EXPA13 (Expansin-A13) in Arabidopsis thaliana

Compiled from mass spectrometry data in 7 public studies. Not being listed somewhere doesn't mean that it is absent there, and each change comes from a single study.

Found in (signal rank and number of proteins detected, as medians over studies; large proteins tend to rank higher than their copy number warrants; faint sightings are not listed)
leaf  #2400 of 4300 (1 study)
root  #3000 of 4800 (1 study)
seed  #5400 of 7800 (1 study)
whole plant  #6800 of 10000 (1 study)

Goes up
Cvi-0 vs Col-0, imbibed seeds, polysomal fraction — seeds of Arabidopsis thaliana accession Cvi-0 vs seeds of Arabidopsis thaliana accession Col-0 — 2.4× (n=3)
150 mM NaCl for 2 days vs untreated, in Col-0 — seedlings of Arabidopsis thaliana Col-0 — 1.6× (n=3)

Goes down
nitrogen starvation vs control with nitrogen, in atg7 knockout — Arabidopsis thaliana plants — quantified only in atg7 control (n=4)